Title: SCO1082 – Putative electron transfer flavoprotein, beta subunit, Streptomyces coelicolor

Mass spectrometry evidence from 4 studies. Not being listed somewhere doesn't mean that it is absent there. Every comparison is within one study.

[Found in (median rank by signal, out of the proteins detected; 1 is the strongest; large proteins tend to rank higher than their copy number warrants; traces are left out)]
- cultured cells; #300 of 1900 (4 studies, 160 to 620)

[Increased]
- strain 2H1I vs wild type, in Streptomyces coelicolor colonies grown on SFM agar: 1.6-fold (n=3)
- atrA overexpression vs empty vector, both in scbA deletion strain, 27 h, in Streptomyces coelicolor A3(2) scbA deletion strains grown on solid 79NG medium: 1.6-fold (n=3)